## DDX41 (RNA helicase) in Gallus gallus

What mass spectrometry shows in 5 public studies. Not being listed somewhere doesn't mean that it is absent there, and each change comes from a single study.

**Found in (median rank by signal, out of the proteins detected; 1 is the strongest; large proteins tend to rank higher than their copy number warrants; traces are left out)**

DT40 cells [#1600 of 4100 (1 study)]
bursa of Fabricius (Gallus gallus with Reticuloendotheliosis virus) [#2100 of 5600 (1 study)]
midbrain [#2800 of 5800 (1 study)]
chondrogenic micromass culture [#2900 of 5900 (1 study)]

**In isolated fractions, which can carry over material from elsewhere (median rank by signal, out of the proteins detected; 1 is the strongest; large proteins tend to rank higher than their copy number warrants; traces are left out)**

DT40 cells, chromatin [#600 of 4200 (1 study)]

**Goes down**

chondrogenic micromass cultures from chicken embryonic limb bud chondroprogenitor cells | day 15 vs day 1 of chondrogenic culture | 2.1× (n=3)
chondrogenic micromass cultures from chicken embryonic limb bud chondroprogenitor cells | day 6 vs day 1 of chondrogenic culture | 1.8× (n=3)

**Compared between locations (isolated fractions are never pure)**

Gallus gallus embryo cells | migrasomes (collagen) vs cell body | 1.6× higher (n=3)